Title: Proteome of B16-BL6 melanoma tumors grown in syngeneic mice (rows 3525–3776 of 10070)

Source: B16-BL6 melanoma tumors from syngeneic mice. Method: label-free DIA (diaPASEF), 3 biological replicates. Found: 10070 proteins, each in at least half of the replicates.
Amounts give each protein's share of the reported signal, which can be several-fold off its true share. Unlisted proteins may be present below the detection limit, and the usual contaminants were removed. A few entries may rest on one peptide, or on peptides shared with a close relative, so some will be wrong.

Symbol	Name	Abundance (ppm)	Detected in
Uba5	Ubiquitin-like modifier-activating enzyme 5	30	3/3
Timm10b	Mitochondrial import inner membrane translocase subunit Tim10 B	30	3/3
Nelfb	Negative elongation factor B	30	3/3
Mrpl55	Large ribosomal subunit protein mL55	30	3/3
Tubgcp3	Gamma-tubulin complex component 3	30	3/3
Pbxip1	Pre-B-cell leukemia transcription factor-interacting protein 1	30	3/3
Vamp5	Vesicle-associated membrane protein 5	30	3/3
Med21	Mediator of RNA polymerase II transcription subunit 21	30	3/3
Plxnd1	Plexin-D1	30	3/3
Hemk2	Methyltransferase HEMK2	30	3/3
Apom	Apolipoprotein M	30	3/3
Dmac2	Distal membrane-arm assembly complex protein 2	29	3/3
Dcaf7	DDB1- and CUL4-associated factor 7	29	3/3
Agt	Angiotensinogen	29	3/3
Rabggta	Geranylgeranyl transferase type-2 subunit alpha	29	3/3
Celf1	CUGBP Elav-like family member 1	29	3/3
Rufy2	RUN and FYVE domain-containing protein 2	29	3/3
Lig3	DNA ligase 3	29	3/3
Pde12	2',5'-phosphodiesterase 12	29	3/3
Braf	Serine/threonine-protein kinase B-raf	29	3/3
Upp2	Uridine phosphorylase 2	29	3/3
Ppan	Suppressor of SWI4 1 homolog	29	3/3
Isy1	Pre-mRNA-splicing factor ISY1 homolog	29	3/3
Noc4l	Nucleolar complex protein 4 homolog	29	3/3
Tubgcp2	Gamma-tubulin complex component 2	29	3/3
Lrrc8c	Volume-regulated anion channel subunit LRRC8C	29	3/3
Eif2ak3	Eukaryotic translation initiation factor 2-alpha kinase 3	29	3/3
Alg1	Chitobiosyldiphosphodolichol beta-mannosyltransferase	29	3/3
Edil3	EGF-like repeat and discoidin I-like domain-containing protein 3	29	3/3
Mindy3	Ubiquitin carboxyl-terminal hydrolase MINDY-3	29	3/3
Bckdha	2-oxoisovalerate dehydrogenase subunit alpha, mitochondrial	29	3/3
Nadk2	NAD kinase 2, mitochondrial	29	3/3
Dimt1	Dimethyladenosine transferase	29	3/3
Mtnd5	NADH-ubiquinone oxidoreductase chain 5	29	3/3
Aldh4a1	Delta-1-pyrroline-5-carboxylate dehydrogenase, mitochondrial	29	3/3
Atp11c	Phospholipid-transporting ATPase 11C	29	3/3
Hells	Lymphocyte-specific helicase	29	3/3
Washc4	WASH complex subunit 4	29	3/3
Gak	Cyclin-G-associated kinase	29	3/3
Alad	Delta-aminolevulinic acid dehydratase	29	3/3
Pde3a	cGMP-inhibited 3',5'-cyclic phosphodiesterase 3A	29	3/3
Hmcn1	Hemicentin-1	29	3/3
Rras2	Ras-related protein R-Ras2	29	3/3
Slc25a46	Mitochondrial outer membrane protein SLC25A46	29	3/3
Tagln	Transgelin	29	3/3
Tmem126b	Complex I assembly factor TMEM126B, mitochondrial	29	3/3
Lin7a	Protein lin-7 homolog A	29	3/3
P06330	Ig heavy chain V region AC38 205.12	29	3/3
Nop10	H/ACA ribonucleoprotein complex subunit 3	29	3/3
Zng1	Zinc-regulated GTPase metalloprotein activator 1	29	3/3
Mcu	Calcium uniporter protein, mitochondrial	29	3/3
Mtarc1	Mitochondrial amidoxime-reducing component 1	29	3/3
Nfyb	Nuclear transcription factor Y subunit beta	29	3/3
Atp9b	Probable phospholipid-transporting ATPase IIB	29	3/3
Kras	GTPase KRas	29	3/3
Erc1	ELKS/Rab6-interacting/CAST family member 1	29	3/3
B3glct	Beta-1,3-glucosyltransferase	29	3/3
Rbm4	RNA-binding protein 4	29	3/3
Setd7	Histone-lysine N-methyltransferase SETD7	29	3/3
Ppp2r1b	Serine/threonine-protein phosphatase 2A 65 kDa regulatory subunit A beta isoform	29	3/3
Lars2	Probable leucine--tRNA ligase, mitochondrial	29	3/3
Spats2	Spermatogenesis-associated serine-rich protein 2	29	3/3
Nme3	Nucleoside diphosphate kinase 3	29	3/3
Stam2	Signal transducing adapter molecule 2	29	3/3
Gulp1	PTB domain-containing engulfment adapter protein 1	29	3/3
Ppp4r2	Serine/threonine-protein phosphatase 4 regulatory subunit 2	29	3/3
Nit1	Deaminated glutathione amidase	29	3/3
Yipf6	Protein YIPF6	29	3/3
R3hdm2	R3H domain-containing protein 2	28	3/3
C8a	Complement component C8 alpha chain	28	3/3
Enah	Protein enabled homolog	28	3/3
Nectin2	Nectin-2	28	3/3
Naa25	N-alpha-acetyltransferase 25, NatB auxiliary subunit	28	3/3
Pgs1	CDP-diacylglycerol--glycerol-3-phosphate 3-phosphatidyltransferase, mitochondrial	28	3/3
Ppie	Peptidyl-prolyl cis-trans isomerase E	28	3/3
Aurkb	Aurora kinase B	28	3/3
Uprt	Uracil phosphoribosyltransferase homolog	28	3/3
Alg11	GDP-Man:Man(3)GlcNAc(2)-PP-Dol alpha-1,2-mannosyltransferase	28	3/3
Lyrm4	LYR motif-containing protein 4	28	3/3
Plk1	Serine/threonine-protein kinase PLK1	28	3/3
Gosr1	Golgi SNAP receptor complex member 1	28	3/3
Vps13a	Intermembrane lipid transfer protein VPS13A	28	3/3
Tbl1x	F-box-like/WD repeat-containing protein TBL1X	28	3/3
Ppp4r1	Serine/threonine-protein phosphatase 4 regulatory subunit 1	28	3/3
Acy1	Aminoacylase-1	28	3/3
Kif1c	Kinesin-like protein KIF1C	28	3/3
Tgm2	Protein-glutamine gamma-glutamyltransferase 2	28	3/3
Nagk	N-acetyl-D-glucosamine kinase	28	3/3
Exosc10	Exosome complex component 10	28	3/3
Ndufaf5	Arginine-hydroxylase NDUFAF5, mitochondrial	28	3/3
Ppwd1	Peptidylprolyl isomerase domain and WD repeat-containing protein 1	28	3/3
Ifitm2	Interferon-induced transmembrane protein 2	28	3/3
Pikfyve	1-phosphatidylinositol 3-phosphate 5-kinase	28	3/3
Sparcl1	SPARC-like protein 1	28	3/3
Trip13	Pachytene checkpoint protein 2 homolog	28	3/3
Nf1	Neurofibromin	28	3/3
Unc45a	Protein unc-45 homolog A	28	3/3
Zc3h15	Zinc finger CCCH domain-containing protein 15	28	3/3
Casp6	Caspase-6	28	3/3
Chmp6	Charged multivesicular body protein 6	28	3/3
Raf1	RAF proto-oncogene serine/threonine-protein kinase	28	3/3
Surf6	Surfeit locus protein 6	28	3/3
Gatad2b	Transcriptional repressor p66-beta	28	3/3
Fhip2a	FHF complex subunit HOOK interacting protein 2A	28	3/3
Prkra	Interferon-inducible double-stranded RNA-dependent protein kinase activator A	28	3/3
Fam174b	Membrane protein FAM174B	28	3/3
Plpp3	Phospholipid phosphatase 3	28	3/3
Vti1a	Vesicle transport through interaction with t-SNAREs homolog 1A	28	3/3
Aspscr1	Tether containing UBX domain for GLUT4	28	3/3
Tgfbi	Transforming growth factor-beta-induced protein ig-h3	28	3/3
Ube2o	(E3-independent) E2 ubiquitin-conjugating enzyme UBE2O	28	3/3
Ubtf	Nucleolar transcription factor 1	28	3/3
Cbr1	Carbonyl reductase [NADPH] 1	28	3/3
Ash2l	Set1/Ash2 histone methyltransferase complex subunit ASH2	28	3/3
Cldnd1	Claudin domain-containing protein 1	28	3/3
Tmem87b	Transmembrane protein 87B	28	3/3
Gtf2a2	Transcription initiation factor IIA subunit 2	28	3/3
Cdk9	Cyclin-dependent kinase 9	28	3/3
Man2a2	Alpha-mannosidase 2x	28	3/3
Noa1	Nitric oxide-associated protein 1	28	3/3
Septin1	Septin-1	28	2/3
Slc44a2	Choline transporter-like protein 2	28	3/3
C1galt1c1	C1GALT1-specific chaperone 1	28	3/3
Eif4a2	Eukaryotic initiation factor 4A-II	28	3/3
Armc8	Armadillo repeat-containing protein 8	28	3/3
Tmem115	Transmembrane protein 115	28	3/3
Rpl32-ps	Putative large ribosomal subunit protein eL32'	28	3/3
Exosc7	Exosome complex exonuclease RRP42	28	3/3
Srgap2	SLIT-ROBO Rho GTPase-activating protein 2	28	3/3
Cox10	Protoheme IX farnesyltransferase, mitochondrial	28	3/3
Gtf3c1	General transcription factor 3C polypeptide 1	28	3/3
Ssna1	Microtubule nucleation factor SSNA1	28	3/3
Psme4	Proteasome activator complex subunit 4	28	3/3
Mcmbp	Mini-chromosome maintenance complex-binding protein	28	3/3
Usp15	Ubiquitin carboxyl-terminal hydrolase 15	28	3/3
Abcb10	ATP-binding cassette sub-family B member 10, mitochondrial	28	3/3
Exo1	Exonuclease 1	28	3/3
Camlg	Guided entry of tail-anchored proteins factor CAMLG	28	3/3
Bub1b	Mitotic checkpoint serine/threonine-protein kinase BUB1 beta	28	3/3
Foxk2	Forkhead box protein K2	28	3/3
Sun2	SUN domain-containing protein 2	28	3/3
Snx13	Sorting nexin-13	28	3/3
Baz2a	Bromodomain adjacent to zinc finger domain protein 2A	28	3/3
Fam210b	Protein FAM210B, mitochondrial	28	3/3
Rwdd1	RWD domain-containing protein 1	28	3/3
Exoc1	Exocyst complex component 1	28	3/3
Srbd1	S1 RNA-binding domain-containing protein 1	28	3/3
Arih1	E3 ubiquitin-protein ligase ARIH1	28	3/3
Atp6v1e2	V-type proton ATPase subunit E 2	28	3/3
Erlec1	Endoplasmic reticulum lectin 1	28	3/3
Hdhd2	Haloacid dehalogenase-like hydrolase domain-containing protein 2	28	3/3
Ppp1r21	Protein phosphatase 1 regulatory subunit 21	28	3/3
Asap2	Arf-GAP with SH3 domain, ANK repeat and PH domain-containing protein 2	28	3/3
Nudt9	ADP-ribose pyrophosphatase, mitochondrial	27	3/3
Syf2	Pre-mRNA-splicing factor SYF2	27	3/3
Borcs5	BLOC-1-related complex subunit 5	27	3/3
Papss2	Bifunctional 3'-phosphoadenosine 5'-phosphosulfate synthase 2	27	3/3
Pkn2	Serine/threonine-protein kinase N2	27	3/3
Tor1b	Torsin-1B	27	3/3
Ppp3r1	Calcineurin subunit B type 1	27	3/3
Nop16	Nucleolar protein 16	27	3/3
Mprip	Myosin phosphatase Rho-interacting protein	27	3/3
Ccdc88a	Girdin	27	3/3
Prelp	Prolargin	27	3/3
Cpe	Carboxypeptidase E	27	3/3
Ythdc1	YTH domain-containing protein 1	27	3/3
Daam1	Disheveled-associated activator of morphogenesis 1	27	3/3
Ptdss1	Phosphatidylserine synthase 1	27	3/3
Agfg1	Arf-GAP domain and FG repeat-containing protein 1	27	3/3
Gdap2	Ganglioside-induced differentiation-associated protein 2	27	3/3
Tfb1m	Dimethyladenosine transferase 1, mitochondrial	27	3/3
Dnajc9	DnaJ homolog subfamily C member 9	27	3/3
Nck1	SH2/SH3 adapter protein Nck1	27	3/3
Cenpe	Centromere-associated protein E	27	3/3
Mapk9	Mitogen-activated protein kinase 9	27	3/3
Wdr4	tRNA (guanine-N(7)-)-methyltransferase non-catalytic subunit WDR4	27	3/3
Urod	Uroporphyrinogen decarboxylase	27	3/3
Wdr18	WD repeat-containing protein 18	27	3/3
Apeh	Acylamino-acid-releasing enzyme	27	3/3
Rcor1	REST corepressor 1	27	3/3
Rimoc1	RAB7A-interacting MON1-CCZ1 complex subunit 1	27	3/3
Prpf38b	Pre-mRNA-splicing factor 38B	27	3/3
Snx17	Sorting nexin-17	27	3/3
Fbxw8	F-box/WD repeat-containing protein 8	27	3/3
Ppp1r12b	Protein phosphatase 1 regulatory subunit 12B	27	3/3
Rnf2	E3 ubiquitin-protein ligase RING2	27	3/3
Gpkow	G-patch domain and KOW motifs-containing protein	27	3/3
Tspan9	Tetraspanin-9	27	3/3
Nudt19	Acyl-coenzyme A diphosphatase NUDT19	27	3/3
Fam234a	Protein FAM234A	27	3/3
Chsy3	Chondroitin sulfate synthase 3	27	3/3
Abhd10	Palmitoyl-protein thioesterase ABHD10, mitochondrial	27	3/3
Gigyf2	GRB10-interacting GYF protein 2	27	3/3
Dctn3	Dynactin subunit 3	27	3/3
Slc25a35	Solute carrier family 25 member 35	27	3/3
Gnpda2	Glucosamine-6-phosphate deaminase 2	27	3/3
Eif3j1	Eukaryotic translation initiation factor 3 subunit J-A	27	3/3
Ahcyl1	S-adenosylhomocysteine hydrolase-like protein 1	27	3/3
P2rx7	P2X purinoceptor 7	27	3/3
Poglut3	Protein O-glucosyltransferase 3	27	3/3
Ctss	Cathepsin S	27	3/3
Gtf2e1	General transcription factor IIE subunit 1	27	3/3
Fto	Alpha-ketoglutarate-dependent dioxygenase FTO	27	3/3
Plvap	Plasmalemma vesicle-associated protein	27	3/3
Ripk1	Receptor-interacting serine/threonine-protein kinase 1	27	3/3
Sdk1	Protein sidekick-1	27	3/3
Scaf4	SR-related and CTD-associated factor 4	27	3/3
Nek9	Serine/threonine-protein kinase Nek9	27	3/3
Stab1	Stabilin-1	27	3/3
Pogz	Pogo transposable element with ZNF domain	27	3/3
Tmprss6	Transmembrane protease serine 6	27	3/3
Araf	Serine/threonine-protein kinase A-Raf	27	3/3
Egln1	Egl nine homolog 1	27	3/3
Atg9a	Autophagy-related protein 9A	27	3/3
Pym1	Partner of Y14 and mago	27	3/3
Ubac2	Ubiquitin-associated domain-containing protein 2	27	3/3
Slc35e1	Solute carrier family 35 member E1	27	3/3
Slc37a1	Glucose-6-phosphate exchanger SLC37A1	27	3/3
Cdk2ap1/Cdk2ap2	Cyclin-dependent kinase 2-associated protein 1	27	3/3
Selenok	Selenoprotein K	27	3/3
Lmbrd2	G-protein coupled receptor-associated protein LMBRD2	27	3/3
Vps51	Vacuolar protein sorting-associated protein 51 homolog	27	3/3
Tradd	Tumor necrosis factor receptor type 1-associated DEATH domain protein	27	3/3
Pggt1b	Geranylgeranyl transferase type-1 subunit beta	27	3/3
Dnajc5	DnaJ homolog subfamily C member 5	27	3/3
Itga2b	Integrin alpha-IIb	27	3/3
Hip1r	Huntingtin-interacting protein 1-related protein	27	3/3
Slc15a4	Solute carrier family 15 member 4	27	3/3
Gatd1	Glutamine amidotransferase-like class 1 domain-containing protein 1	27	3/3
Wiz	Protein Wiz	27	3/3
Esf1	ESF1 homolog	27	3/3
Iah1	Isoamyl acetate-hydrolyzing esterase 1 homolog	27	3/3
Slc35f6	Solute carrier family 35 member F6	26	3/3
Coq8a	Atypical kinase COQ8A, mitochondrial	26	3/3
Tor1a	Torsin-1A	26	3/3
Zdhhc6	Palmitoyltransferase ZDHHC6	26	3/3
Tmbim6	Bax inhibitor 1	26	3/3
Gmpr2	GMP reductase 2	26	3/3
Inpp5k	Inositol polyphosphate 5-phosphatase K	26	3/3
Mrpl32	Large ribosomal subunit protein bL32m	26	3/3
Ostm1	Osteopetrosis-associated transmembrane protein 1	26	3/3
Mre11	Double-strand break repair protein MRE11	26	3/3
Commd7	COMM domain-containing protein 7	26	3/3
Afg2a	ATPase family gene 2 protein homolog A	26	3/3
Ralgapa1	Ral GTPase-activating protein subunit alpha-1	26	3/3
Q8C3W1	Uncharacterized protein C1orf198 homolog	26	3/3
Elp2	Elongator complex protein 2	26	3/3
Tex10	Testis-expressed protein 10	26	3/3
Adam12	Disintegrin and metalloproteinase domain-containing protein 12	26	3/3
Usp10	Ubiquitin carboxyl-terminal hydrolase 10	26	3/3
Tmem176b	Transmembrane protein 176B	26	3/3
Dcaf13	DDB1- and CUL4-associated factor 13	26	3/3